Title: Protein content of human NCI-H1975 lung cancer cells [1-440 of 7927]

Whole-cell proteome of the human lung adenocarcinoma cell line NCI-H1975, part of a cancer cell line panel. The panel was profiled to compare levels of the paralogous enzymes CDS1 and CDS2, which make CDP-diacylglycerol from phosphatidic acid for phosphatidylinositol and cardiolipin synthesis.

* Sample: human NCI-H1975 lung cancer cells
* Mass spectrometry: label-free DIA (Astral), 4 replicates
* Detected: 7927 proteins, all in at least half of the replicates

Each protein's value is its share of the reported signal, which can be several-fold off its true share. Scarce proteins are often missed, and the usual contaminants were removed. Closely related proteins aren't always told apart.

* EEF1A1P5/EEF1A1 Putative elongation factor 1-alpha-like 3	13000 ppm
* ACTB/ACTG1 Actin, cytoplasmic 1	13000 ppm
* EEF1A2/EEF1A1P5/EEF1A1 Elongation factor 1-alpha 2	11000 ppm
* VIM Vimentin	11000 ppm
* ENO1 Alpha-enolase	9800 ppm
* GAPDH Glyceraldehyde-3-phosphate dehydrogenase	9600 ppm
* NPM1 Nucleophosmin	7800 ppm
* H4C1 Histone H4	7400 ppm
* UBA52/RPS27A/UBB/… Ubiquitin-ribosomal protein eL40 fusion protein	7300 ppm
* PFN1 Profilin-1	7200 ppm
* EEF2 Elongation factor 2	7100 ppm
* ALDOA Fructose-bisphosphate aldolase A	6200 ppm
* TUBA1C/TUBA1A Tubulin alpha-1C chain	6000 ppm
* KRT8 Keratin, type II cytoskeletal 8	6000 ppm
* ACTN1 Alpha-actinin-1	5700 ppm
* LDHA L-lactate dehydrogenase A chain	5000 ppm
* PRDX1 Peroxiredoxin-1	5000 ppm
* ANXA2/ANXA2P2 Annexin A2	4800 ppm
* TXN Thioredoxin	4700 ppm
* HNRNPA2B1 Heterogeneous nuclear ribonucleoproteins A2/B1	4600 ppm
* H1-6/H1-2/H1-3/… Histone H1t	4500 ppm
* KRT18 Keratin, type I cytoskeletal 18	4500 ppm
* HSP90AA1 Heat shock protein HSP 90-alpha	4400 ppm
* PGK1 Phosphoglycerate kinase 1	4400 ppm
* ANXA1 Annexin A1	4400 ppm
* H2AC11/H2AC12/H2AC14/… Histone H2A type 1	4300 ppm
* H3-7/H3-4/H3-3A/… Histone H3-7	4200 ppm
* HSP90AB1 Heat shock protein HSP 90-beta	4100 ppm
* TAGLN2 Transgelin-2	3900 ppm
* H1-5 Histone H1.5	3800 ppm
* HSPA8 Heat shock cognate 71 kDa protein	3800 ppm
* LGALS1 Galectin-1	3600 ppm
* H1-2/H1-3/H1-4 Histone H1.2	3600 ppm
* HSPD1 60 kDa heat shock protein, mitochondrial	3600 ppm
* HSPE1 10 kDa heat shock protein, mitochondrial	3600 ppm
* PKM Pyruvate kinase PKM	3500 ppm
* TPI1 Triosephosphate isomerase	3400 ppm
* MIF Macrophage migration inhibitory factor	3400 ppm
* PPIA Peptidyl-prolyl cis-trans isomerase A	3400 ppm
* AKR1B1 Aldo-keto reductase family 1 member B1	3300 ppm
* LDHB L-lactate dehydrogenase B chain	3200 ppm
* GSTP1 Glutathione S-transferase P	3200 ppm
* CSE1L Exportin-2	3200 ppm
* RPL31 Large ribosomal subunit protein eL31	3100 ppm
* RPSA/RPSA2 Small ribosomal subunit protein uS2	3100 ppm
* CFL1 Cofilin-1	3100 ppm
* ANXA5 Annexin A5	2900 ppm
* AHNAK Neuroblast differentiation-associated protein AHNAK	2900 ppm
* SERPINH1 Serpin H1	2900 ppm
* EEF1G Elongation factor 1-gamma	2900 ppm
* PTMA Prothymosin alpha	2700 ppm
* HSPA1L/HSPA1A/HSPA1B Heat shock 70 kDa protein 1-like	2700 ppm
* HSPB1 Heat shock protein beta-1	2700 ppm
* RPS25 Small ribosomal subunit protein eS25	2700 ppm
* TUBA4A Tubulin alpha-4A chain	2700 ppm
* RPS20 Small ribosomal subunit protein uS10	2700 ppm
* MSN Moesin	2600 ppm
* HNRNPA1/HNRNPA1L2 Heterogeneous nuclear ribonucleoprotein A1	2600 ppm
* FLNA Filamin-A	2500 ppm
* EIF4A1 Eukaryotic initiation factor 4A-I	2500 ppm
* PLEC Plectin	2400 ppm
* RPS3A Small ribosomal subunit protein eS1	2400 ppm
* YWHAE 14-3-3 protein epsilon	2400 ppm
* RPS19 Small ribosomal subunit protein eS19	2400 ppm
* TUBB Tubulin beta chain	2300 ppm
* RPS3 Small ribosomal subunit protein uS3	2300 ppm
* RPL7A Large ribosomal subunit protein eL8	2200 ppm
* NCL Nucleolin	2200 ppm
* RPL21 Large ribosomal subunit protein eL21	2100 ppm
* LMNA Prelamin-A/C	2100 ppm
* CALR Calreticulin	2100 ppm
* HNRNPM Heterogeneous nuclear ribonucleoprotein M	2100 ppm
* RPL7 Large ribosomal subunit protein uL30	2100 ppm
* RPL4 Large ribosomal subunit protein uL4	2100 ppm
* RPS18 Small ribosomal subunit protein uS13	2100 ppm
* HNRNPU Heterogeneous nuclear ribonucleoprotein U	2100 ppm
* RPS9 Small ribosomal subunit protein uS4	2100 ppm
* KRT19 Keratin, type I cytoskeletal 19	2000 ppm
* RPL19 Large ribosomal subunit protein eL19	2000 ppm
* KRT7 Keratin, type II cytoskeletal 7	2000 ppm
* MDH2 Malate dehydrogenase, mitochondrial	2000 ppm
* TKT Transketolase	2000 ppm
* RAN GTP-binding nuclear protein Ran	2000 ppm
* RPS13 Small ribosomal subunit protein uS15	2000 ppm
* EIF5A2/EIF5A/EIF5AL1 Eukaryotic translation initiation factor 5A-2	2000 ppm
* HNRNPK Heterogeneous nuclear ribonucleoprotein K	2000 ppm
* YWHAZ 14-3-3 protein zeta/delta	2000 ppm
* RPS14 Small ribosomal subunit protein uS11	1900 ppm
* RPS15A Small ribosomal subunit protein uS8	1900 ppm
* RPL13 Large ribosomal subunit protein eL13	1900 ppm
* TPM4 Tropomyosin alpha-4 chain	1900 ppm
* MYH9 Myosin-9	1900 ppm
* RPL6 Large ribosomal subunit protein eL6	1900 ppm
* EIF5A/EIF5AL1 Eukaryotic translation initiation factor 5A-1	1800 ppm
* RPS27/RPS27L Small ribosomal subunit protein eS27	1800 ppm
* RPS2 Small ribosomal subunit protein uS5	1800 ppm
* HSPA5 Endoplasmic reticulum chaperone BiP	1800 ppm
* C1QBP Complement component 1 Q subcomponent-binding protein, mitochondrial	1800 ppm
* COTL1 Coactosin-like protein	1800 ppm
* RPS28 Small ribosomal subunit protein eS28	1800 ppm
* RPL18 Large ribosomal subunit protein eL18	1700 ppm
* HMGA1 High mobility group protein HMG-I/HMG-Y	1700 ppm
* HSPA1A/HSPA1B Heat shock 70 kDa protein 1A	1700 ppm
* RPL35 Large ribosomal subunit protein uL29	1700 ppm
* RPL24 Large ribosomal subunit protein eL24	1700 ppm
* RPS4X Small ribosomal subunit protein eS4, X isoform	1700 ppm
* RPL27 Large ribosomal subunit protein eL27	1700 ppm
* RPL10A Large ribosomal subunit protein uL1	1600 ppm
* RPS23 Small ribosomal subunit protein uS12	1600 ppm
* ATP5F1A ATP synthase F(1) complex subunit alpha, mitochondrial	1600 ppm
* PDIA3 Protein disulfide-isomerase A3	1600 ppm
* RPS6 Small ribosomal subunit protein eS6	1600 ppm
* NME2/NME2P1 Nucleoside diphosphate kinase B	1600 ppm
* RPL11 Large ribosomal subunit protein uL5	1600 ppm
* RPS7 Small ribosomal subunit protein eS7	1600 ppm
* PRDX2 Peroxiredoxin-2	1600 ppm
* CAV1 Caveolin-1	1600 ppm
* RPL23A Large ribosomal subunit protein uL23	1600 ppm
* RPL34 Large ribosomal subunit protein eL34	1600 ppm
* NAP1L1 Nucleosome assembly protein 1-like 1	1600 ppm
* VDAC1 Non-selective voltage-gated ion channel VDAC1	1600 ppm
* YWHAB 14-3-3 protein beta/alpha	1500 ppm
* RPL23 Large ribosomal subunit protein uL14	1500 ppm
* MYL9/MYL12B/MYL12A Myosin regulatory light polypeptide 9	1500 ppm
* CCT8 T-complex protein 1 subunit theta	1500 ppm
* AHCY Adenosylhomocysteinase	1500 ppm
* RPL22 Large ribosomal subunit protein eL22	1500 ppm
* RPL18A Large ribosomal subunit protein eL20	1500 ppm
* TUBB4B Tubulin beta-4B chain	1500 ppm
* ATP5F1B ATP synthase F(1) complex subunit beta, mitochondrial	1500 ppm
* EEF1D Elongation factor 1-delta	1500 ppm
* SET/SETSIP Protein SET	1500 ppm
* RPS11 Small ribosomal subunit protein uS17	1500 ppm
* RPL3 Large ribosomal subunit protein uL3	1500 ppm
* TPM3 Tropomyosin alpha-3 chain	1500 ppm
* HSPA9 Stress-70 protein, mitochondrial	1400 ppm
* RPL12 Large ribosomal subunit protein uL11	1400 ppm
* H2AZ1/H2AZ2 Histone H2A.Z	1400 ppm
* PPIB Peptidyl-prolyl cis-trans isomerase B	1400 ppm
* H2AC21 Histone H2A type 2-B	1400 ppm
* RPL14 Large ribosomal subunit protein eL14	1400 ppm
* RPS8 Small ribosomal subunit protein eS8	1400 ppm
* RPL30 Large ribosomal subunit protein eL30	1400 ppm
* TAGLN Transgelin	1400 ppm
* RPLP2 Large ribosomal subunit protein P2	1400 ppm
* RPL5 Large ribosomal subunit protein uL18	1400 ppm
* RPL17 Large ribosomal subunit protein uL22	1400 ppm
* CTTN Src substrate cortactin	1400 ppm
* RHOA/RHOC Transforming protein RhoA	1300 ppm
* RPLP0/RPLP0P6 Large ribosomal subunit protein uL10	1300 ppm
* RPL28 Large ribosomal subunit protein eL28	1300 ppm
* RACK1 Small ribosomal subunit protein RACK1	1300 ppm
* FAU Ubiquitin-like FUBI-ribosomal protein eS30 fusion protein	1300 ppm
* ARF4 ADP-ribosylation factor 4	1300 ppm
* CD44 CD44 antigen	1200 ppm
* RPL36AL/RPL36A Ribosomal protein eL42-like	1200 ppm
* RPL15 Large ribosomal subunit protein eL15	1200 ppm
* HMGB1/HMGB1P1 High mobility group protein B1	1200 ppm
* CCT4 T-complex protein 1 subunit delta	1200 ppm
* YWHAQ 14-3-3 protein theta	1200 ppm
* LAMP2 Lysosome-associated membrane glycoprotein 2	1200 ppm
* CDC37 Hsp90 co-chaperone Cdc37	1200 ppm
* SUMO3/SUMO2/SUMO4 Small ubiquitin-related modifier 3	1100 ppm
* HNRNPL Heterogeneous nuclear ribonucleoprotein L	1100 ppm
* CCT2 T-complex protein 1 subunit beta	1100 ppm
* HNRNPD Heterogeneous nuclear ribonucleoprotein D0	1100 ppm
* TPM1 Tropomyosin alpha-1 chain	1100 ppm
* HINT1 Adenosine 5'-monophosphoramidase HINT1	1100 ppm
* RPL8 Large ribosomal subunit protein uL2	1100 ppm
* P4HB Protein disulfide-isomerase	1100 ppm
* HNRNPA3 Heterogeneous nuclear ribonucleoprotein A3	1100 ppm
* SERBP1 SERPINE1 mRNA-binding protein 1	1100 ppm
* IMPDH2 Inosine-5'-monophosphate dehydrogenase 2	1100 ppm
* PLIN3 Perilipin-3	1100 ppm
* SHMT2 Serine hydroxymethyltransferase, mitochondrial	1100 ppm
* GOT2 Aspartate aminotransferase, mitochondrial	1100 ppm
* RPL26/RPL26L1 Large ribosomal subunit protein uL24	1100 ppm
* EEF1B2 Elongation factor 1-beta	1100 ppm
* CLIC1 Chloride intracellular channel protein 1	1100 ppm
* MYL6 Myosin light polypeptide 6	1100 ppm
* RPL35A Large ribosomal subunit protein eL33	1000 ppm
* SLC25A5 ADP/ATP translocase 2	1000 ppm
* RPL29 Large ribosomal subunit protein eL29	1000 ppm
* PLS3 Plastin-3	1000 ppm
* RPS16 Small ribosomal subunit protein uS9	1000 ppm
* UBA1 Ubiquitin-like modifier-activating enzyme 1	1000 ppm
* YWHAG 14-3-3 protein gamma	1000 ppm
* PEBP1 Phosphatidylethanolamine-binding protein 1	1000 ppm
* TUBA8/TUBA1C/TUBA3E/… Tubulin alpha-8 chain	1000 ppm
* EIF2S1 Eukaryotic translation initiation factor 2 subunit 1	1000 ppm
* ACTN4 Alpha-actinin-4	1000 ppm
* CCT6A T-complex protein 1 subunit zeta	990 ppm
* PRDX3 Thioredoxin-dependent peroxide reductase, mitochondrial	980 ppm
* RPS21 Small ribosomal subunit protein eS21	980 ppm
* WDR1 WD repeat-containing protein 1	980 ppm
* PRDX6 Peroxiredoxin-6	970 ppm
* PTMS Parathymosin	970 ppm
* CCT5 T-complex protein 1 subunit epsilon	970 ppm
* GPI Glucose-6-phosphate isomerase	960 ppm
* RPL13A Large ribosomal subunit protein uL13	960 ppm
* RANBP1 Ran-specific GTPase-activating protein	960 ppm
* SUB1 Activated RNA polymerase II transcriptional coactivator p15	960 ppm
* RPS10 Small ribosomal subunit protein eS10	960 ppm
* PGAM1 Phosphoglycerate mutase 1	960 ppm
* EIF3I Eukaryotic translation initiation factor 3 subunit I	960 ppm
* H2AX Histone H2AX	960 ppm
* RPL32 Large ribosomal subunit protein eL32	950 ppm
* VCP Transitional endoplasmic reticulum ATPase	950 ppm
* RPS17 Small ribosomal subunit protein eS17	950 ppm
* ARHGDIA Rho GDP-dissociation inhibitor 1	930 ppm
* PRKCSH Glucosidase 2 subunit beta	920 ppm
* RPS12 Small ribosomal subunit protein eS12	920 ppm
* FSCN1 Fascin	920 ppm
* HSP90B1 Endoplasmin	910 ppm
* KARS1 Lysine--tRNA ligase	900 ppm
* IQGAP1 Ras GTPase-activating-like protein IQGAP1	900 ppm
* TUFM Elongation factor Tu, mitochondrial	890 ppm
* ARF1/ARF3 ADP-ribosylation factor 1	890 ppm
* ABCB6 ATP-binding cassette sub-family B member 6	870 ppm
* SNRPGP15/SNRPG Putative small nuclear ribonucleoprotein G-like protein 15	870 ppm
* RPS5 Small ribosomal subunit protein uS7	870 ppm
* RPN1 Dolichyl-diphosphooligosaccharide--protein glycosyltransferase subunit 1	870 ppm
* HSPA4 Heat shock 70 kDa protein 4	860 ppm
* CCT3 T-complex protein 1 subunit gamma	860 ppm
* FLNB Filamin-B	860 ppm
* VDAC2 Non-selective voltage-gated ion channel VDAC2	860 ppm
* TRIM28 Transcription intermediary factor 1-beta	850 ppm
* S100A6 Protein S100-A6	850 ppm
* NOLC1 Nucleolar and coiled-body phosphoprotein 1	850 ppm
* PABPC1/PABPC3 Polyadenylate-binding protein 1	840 ppm
* NONO Non-POU domain-containing octamer-binding protein	840 ppm
* PPP2R1A Serine/threonine-protein phosphatase 2A 65 kDa regulatory subunit A alpha isoform	840 ppm
* ANP32B Acidic leucine-rich nuclear phosphoprotein 32 family member B	820 ppm
* GDI2 Rab GDP dissociation inhibitor beta	820 ppm
* PA2G4 Proliferation-associated protein 2G4	810 ppm
* SFPQ Splicing factor, proline- and glutamine-rich	810 ppm
* PTBP1 Polypyrimidine tract-binding protein 1	810 ppm
* ALYREF THO complex subunit 4	800 ppm
* CARM1 Histone-arginine methyltransferase CARM1	800 ppm
* HPRT1 Hypoxanthine-guanine phosphoribosyltransferase	800 ppm
* ILF3 Interleukin enhancer-binding factor 3	790 ppm
* DHX9 ATP-dependent RNA helicase A	790 ppm
* RPL36 Large ribosomal subunit protein eL36	790 ppm
* DDX5 Probable ATP-dependent RNA helicase DDX5	780 ppm
* MTHFD1 C-1-tetrahydrofolate synthase, cytoplasmic	780 ppm
* RPS15 Small ribosomal subunit protein uS19	780 ppm
* GLO1 Lactoylglutathione lyase	780 ppm
* RPL9 Large ribosomal subunit protein uL6	770 ppm
* PCNA Proliferating cell nuclear antigen	770 ppm
* PSMD2 26S proteasome non-ATPase regulatory subunit 2	770 ppm
* RAC1/RAC3/RAC2 Ras-related C3 botulinum toxin substrate 1	770 ppm
* PHB2 Prohibitin-2	770 ppm
* EIF3G Eukaryotic translation initiation factor 3 subunit G	760 ppm
* SNRPD3 Small nuclear ribonucleoprotein Sm D3	760 ppm
* RPS29 Small ribosomal subunit protein uS14	750 ppm
* KPNB1 Importin subunit beta-1	750 ppm
* VCL Vinculin	740 ppm
* DDX21 Nucleolar RNA helicase 2	730 ppm
* MAPRE1 Microtubule-associated protein RP/EB family member 1	720 ppm
* AHSA1 Activator of 90 kDa heat shock protein ATPase homolog 1	720 ppm
* XRCC6 X-ray repair cross-complementing protein 6	720 ppm
* TMEM109 Voltage-gated monoatomic cation channel TMEM109	720 ppm
* PABPC1L/PABPC1/PABPC5 Polyadenylate-binding protein 1-like	720 ppm
* PPP1CB/PPP1CA/PPP1CC Serine/threonine-protein phosphatase PP1-beta catalytic subunit	720 ppm
* EZR Ezrin	710 ppm
* CANX Calnexin	710 ppm
* NNMT Nicotinamide N-methyltransferase	710 ppm
* ACAT1 Acetyl-CoA acetyltransferase, mitochondrial	710 ppm
* DSTN Destrin	700 ppm
* LGALS3 Galectin-3	700 ppm
* PPA1 Inorganic pyrophosphatase	700 ppm
* COX4I1 Cytochrome c oxidase subunit 4 isoform 1, mitochondrial	700 ppm
* CBX3 Chromobox protein homolog 3	700 ppm
* FKBP1A Peptidyl-prolyl cis-trans isomerase FKBP1A	690 ppm
* CAVIN1 Caveolae-associated protein 1	680 ppm
* SH3BGRL3 SH3 domain-binding glutamic acid-rich-like protein 3	680 ppm
* ILF2 Interleukin enhancer-binding factor 2	680 ppm
* MARCKS Myristoylated alanine-rich C-kinase substrate	680 ppm
* CLTC Clathrin heavy chain 1	680 ppm
* PAICS Bifunctional phosphoribosylaminoimidazole carboxylase/phosphoribosylaminoimidazole succinocarboxamide synthetase	670 ppm
* PSMB5 Proteasome subunit beta type-5	670 ppm
* TXNDC5 Thioredoxin domain-containing protein 5	670 ppm
* CLIC4 Chloride intracellular channel protein 4	670 ppm
* H3-4/H3-3A/H3C1/… Histone H3.1t	670 ppm
* FUS RNA-binding protein FUS	660 ppm
* LRRC59 Leucine-rich repeat-containing protein 59	660 ppm
* MDH1 Malate dehydrogenase, cytoplasmic	660 ppm
* NACA Nascent polypeptide-associated complex subunit alpha, muscle-specific form	660 ppm
* EBP 3-beta-hydroxysteroid-Delta(8),Delta(7)-isomerase	650 ppm
* RNF20 E3 ubiquitin-protein ligase BRE1A	650 ppm
* BCAP31 B-cell receptor-associated protein 31	650 ppm
* TCP1 T-complex protein 1 subunit alpha	650 ppm
* TALDO1 Transaldolase	650 ppm
* CTSD Cathepsin D	640 ppm
* ABCD3 ATP-binding cassette sub-family D member 3	640 ppm
* CCT7 T-complex protein 1 subunit eta	630 ppm
* NAMPT Nicotinamide phosphoribosyltransferase	630 ppm
* FASN Fatty acid synthase	630 ppm
* HNRNPDL Heterogeneous nuclear ribonucleoprotein D-like	610 ppm
* NUCKS1 Nuclear ubiquitous casein and cyclin-dependent kinase substrate 1	610 ppm
* P3H2 Prolyl 3-hydroxylase 2	610 ppm
* HMGB2 High mobility group protein B2	610 ppm
* MYL12B/MYL12A Myosin regulatory light chain 12B	610 ppm
* RTN3 Reticulon-3	610 ppm
* PCBP2 Poly(rC)-binding protein 2	610 ppm
* YWHAH 14-3-3 protein eta	610 ppm
* SLC25A3 Solute carrier family 25 member 3	600 ppm
* PRDX4 Peroxiredoxin-4	600 ppm
* CAPZB F-actin-capping protein subunit beta	600 ppm
* PSMA1 Proteasome subunit alpha type-1	600 ppm
* GANAB Neutral alpha-glucosidase AB	600 ppm
* TARS1 Threonine--tRNA ligase 1, cytoplasmic	600 ppm
* SDHA Succinate dehydrogenase [ubiquinone] flavoprotein subunit, mitochondrial	600 ppm
* RAD23B UV excision repair protein RAD23 homolog B	590 ppm
* CAP1 Adenylyl cyclase-associated protein 1	590 ppm
* TPT1 Translationally-controlled tumor protein	590 ppm
* PARK7 Parkinson disease protein 7	580 ppm
* SLC7A5 Large neutral amino acids transporter small subunit 1	580 ppm
* LMNB2 Lamin-B2	580 ppm
* DHRS2 Dehydrogenase/reductase SDR family member 2, mitochondrial	580 ppm
* G3BP1 Ras GTPase-activating protein-binding protein 1	570 ppm
* SFN 14-3-3 protein sigma	570 ppm
* EIF3D Eukaryotic translation initiation factor 3 subunit D	570 ppm
* RAB11B/RAB11A Ras-related protein Rab-11B	560 ppm
* PSMA2 Proteasome subunit alpha type-2	560 ppm
* HNRNPC Heterogeneous nuclear ribonucleoproteins C1/C2	560 ppm
* HMGN1 Non-histone chromosomal protein HMG-14	560 ppm
* EIF2S3/EIF2S3B Eukaryotic translation initiation factor 2 subunit 3	560 ppm
* RCN1 Reticulocalbin-1	560 ppm
* GSPT1/GSPT2 Eukaryotic peptide chain release factor GTP-binding subunit ERF3A	560 ppm
* SNRPD2 Small nuclear ribonucleoprotein Sm D2	550 ppm
* ELAVL1 ELAV-like protein 1	550 ppm
* EIF2S2 Eukaryotic translation initiation factor 2 subunit 2	550 ppm
* EHD2 EH domain-containing protein 2	540 ppm
* CORO1C Coronin-1C	540 ppm
* SRSF7 Serine/arginine-rich splicing factor 7	540 ppm
* G6PD Glucose-6-phosphate 1-dehydrogenase	540 ppm
* SND1 Staphylococcal nuclease domain-containing protein 1	540 ppm
* SOD1 Superoxide dismutase [Cu-Zn]	540 ppm
* EIF3F Eukaryotic translation initiation factor 3 subunit F	540 ppm
* FH Fumarate hydratase, mitochondrial	530 ppm
* TFG Protein TFG	530 ppm
* PPIAL4G/PPIAL4H/PPIAL4A/… Peptidyl-prolyl cis-trans isomerase A-like 4G	530 ppm
* BSG Basigin	520 ppm
* PARP1 Poly [ADP-ribose] polymerase 1	520 ppm
* XRCC5 X-ray repair cross-complementing protein 5	520 ppm
* PRPS1 Ribose-phosphate pyrophosphokinase 1	520 ppm
* CORO1B Coronin-1B	520 ppm
* CSTB Cystatin-B	520 ppm
* HNRNPF Heterogeneous nuclear ribonucleoprotein F	520 ppm
* SRSF1 Serine/arginine-rich splicing factor 1	520 ppm
* PRKACB/PRKACA cAMP-dependent protein kinase catalytic subunit beta	520 ppm
* SUPT16H FACT complex subunit SPT16	520 ppm
* FBL rRNA 2'-O-methyltransferase fibrillarin	510 ppm
* GLUD1 Glutamate dehydrogenase 1, mitochondrial	510 ppm
* EIF4H Eukaryotic translation initiation factor 4H	510 ppm
* ECHS1 Enoyl-CoA hydratase, mitochondrial	510 ppm
* ANP32A Acidic leucine-rich nuclear phosphoprotein 32 family member A	510 ppm
* PSMC1 26S proteasome regulatory subunit 4	510 ppm
* PSME1 Proteasome activator complex subunit 1	500 ppm
* BTF3 Transcription factor BTF3	500 ppm
* GLS Glutaminase kidney isoform, mitochondrial	500 ppm
* SUMO2 Small ubiquitin-related modifier 2	500 ppm
* BZW2 eIF5-mimic protein 1	500 ppm
* RPS24 Small ribosomal subunit protein eS24	500 ppm
* RPL37 Large ribosomal subunit protein eL37	500 ppm
* PSAT1 Phosphoserine aminotransferase	500 ppm
* DPP3 Dipeptidyl peptidase 3	500 ppm
* PDIA4 Protein disulfide-isomerase A4	490 ppm
* CCDC124 Coiled-coil domain-containing protein 124	490 ppm
* MCM4 DNA replication licensing factor MCM4	490 ppm
* SSB Lupus La protein	480 ppm
* SRSF3 Serine/arginine-rich splicing factor 3	480 ppm
* TRA2B Transformer-2 protein homolog beta	480 ppm
* FKBP4 Peptidyl-prolyl cis-trans isomerase FKBP4	480 ppm
* FABP5 Fatty acid-binding protein 5	480 ppm
* LASP1 LIM and SH3 domain protein 1	480 ppm
* CDK1 Cyclin-dependent kinase 1	470 ppm
* PPP2CA/PPP2CB Serine/threonine-protein phosphatase 2A catalytic subunit alpha isoform	470 ppm
* HNRNPA0 Heterogeneous nuclear ribonucleoprotein A0	470 ppm
* PSMB2 Proteasome subunit beta type-2	470 ppm
* PDIA6 Protein disulfide-isomerase A6	470 ppm
* PSMB7 Proteasome subunit beta type-7	470 ppm
* EIF1AY/EIF1AX Eukaryotic translation initiation factor 1A, Y-chromosomal	470 ppm
* SEC61B Protein transport protein Sec61 subunit beta	470 ppm
* MRPL11 Large ribosomal subunit protein uL11m	470 ppm
* PHB1 Prohibitin 1	470 ppm
* PSMB1 Proteasome subunit beta type-1	470 ppm
* CS Citrate synthase, mitochondrial	470 ppm
* RUVBL1 RuvB-like 1	470 ppm
* PRPF19 Pre-mRNA-processing factor 19	470 ppm
* RBM3 RNA-binding protein 3	460 ppm
* DLD Dihydrolipoyl dehydrogenase, mitochondrial	460 ppm
* EIF4G1 Eukaryotic translation initiation factor 4 gamma 1	460 ppm
* EIF3C/EIF3CL Eukaryotic translation initiation factor 3 subunit C	460 ppm
* MT-CO2 Cytochrome c oxidase subunit 2	460 ppm
* RAB7A Ras-related protein Rab-7a	460 ppm
* CALD1 Caldesmon	460 ppm
* PSMA3 Proteasome subunit alpha type-3	460 ppm
* NAP1L4 Nucleosome assembly protein 1-like 4	460 ppm
* CALU Calumenin	450 ppm
* S100A11 Protein S100-A11	450 ppm
* IPO5 Importin-5	450 ppm
* LMNB1 Lamin-B1	450 ppm
* MYDGF Myeloid-derived growth factor	450 ppm
* PSMA5 Proteasome subunit alpha type-5	450 ppm
* ST13P4/ST13P5/ST13 Putative protein FAM10A4	450 ppm
* CAPG Macrophage-capping protein	450 ppm
* TLN1 Talin-1	440 ppm
* OAT Ornithine aminotransferase, mitochondrial	440 ppm
* ANXA3 Annexin A3	440 ppm
* NEDD8 Ubiquitin-like protein NEDD8	440 ppm
* MYBBP1A Myb-binding protein 1A	440 ppm
* YBX1 Y-box-binding protein 1	440 ppm
* PDLIM1 PDZ and LIM domain protein 1	430 ppm
* MRPL39 Large ribosomal subunit protein mL39	430 ppm
* RPL27A Large ribosomal subunit protein uL15	430 ppm
* PSMD11 26S proteasome non-ATPase regulatory subunit 11	430 ppm
* DDX3X/DDX3Y ATP-dependent RNA helicase DDX3X	430 ppm
* DYNC1H1 Cytoplasmic dynein 1 heavy chain 1	430 ppm
* ACLY ATP-citrate synthase	430 ppm
* PTGES3 Prostaglandin E synthase 3	430 ppm
* FDPS Farnesyl pyrophosphate synthase	430 ppm
* KHSRP Far upstream element-binding protein 2	430 ppm
* HNRNPH3 Heterogeneous nuclear ribonucleoprotein H3	430 ppm
* RBBP7/RBBP4 Histone-binding protein RBBP7	430 ppm
* GLRX3 Glutaredoxin-3	420 ppm
* SMS Spermine synthase	420 ppm
* UGDH UDP-glucose 6-dehydrogenase	420 ppm
* EIF3E Eukaryotic translation initiation factor 3 subunit E	420 ppm
* PSMA6 Proteasome subunit alpha type-6	420 ppm
* HNRNPAB Heterogeneous nuclear ribonucleoprotein A/B	420 ppm
* TPD52L2 Tumor protein D54	420 ppm
* RAB10 Ras-related protein Rab-10	420 ppm
* HDGF Hepatoma-derived growth factor	420 ppm
* RPL10 Large ribosomal subunit protein uL16	420 ppm
* SEPTIN2 Septin-2	420 ppm
* CROCC Rootletin	420 ppm
* SNX3 Sorting nexin-3	410 ppm
* EIF3B Eukaryotic translation initiation factor 3 subunit B	410 ppm

The epithelial keratins KRT8 and KRT18 are among the most abundant proteins, and vimentin ranks higher than either. Beyond these, the top is dominated by glycolytic enzymes, elongation factors, histones and chaperones.